Title: VNN1 (CN hydrolase domain-containing protein) in Gallus gallus

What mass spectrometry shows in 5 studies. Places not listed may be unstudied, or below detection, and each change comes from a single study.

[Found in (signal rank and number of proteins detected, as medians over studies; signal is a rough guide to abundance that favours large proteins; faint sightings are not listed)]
blood plasma | #55 of 160 (1 study)
egg yolk | #64 of 110 (1 study)
midbrain | #3400 of 5800 (1 study)

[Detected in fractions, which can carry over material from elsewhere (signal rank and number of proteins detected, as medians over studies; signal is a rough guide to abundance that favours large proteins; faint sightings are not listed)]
egg yolk, extracellular vesicles | #110 of 490 (1 study)

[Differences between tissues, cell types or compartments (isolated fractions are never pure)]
Gallus gallus embryo cells | migrasomes (collagen) vs cell body | 1.6-fold higher (n=3)